## Danio rerio Parvalbumin (pvalb4) [Q6IMW7]

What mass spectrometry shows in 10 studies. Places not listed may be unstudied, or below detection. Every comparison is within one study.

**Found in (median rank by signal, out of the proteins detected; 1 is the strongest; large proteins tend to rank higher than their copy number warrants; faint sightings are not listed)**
larval trunk — #35 of 5700 (1 study)
eye — #94 of 1700 (2 studies, 63 to 120)
atrium — #310 of 5300 (1 study)
embryo — #230 of 1000 (2 studies, 210 to 260)
testis — #250 of 1100 (1 study)
ventricle — #1200 of 5000 (1 study)
sperm — #1700 of 4700 (1 study)
liver — #1400 of 3000 (2 studies, 260 to 2500)

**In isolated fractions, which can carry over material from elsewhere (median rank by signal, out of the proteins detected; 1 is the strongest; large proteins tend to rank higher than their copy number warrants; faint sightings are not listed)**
skeletal muscle, mitochondria — #14 of 1100 (1 study)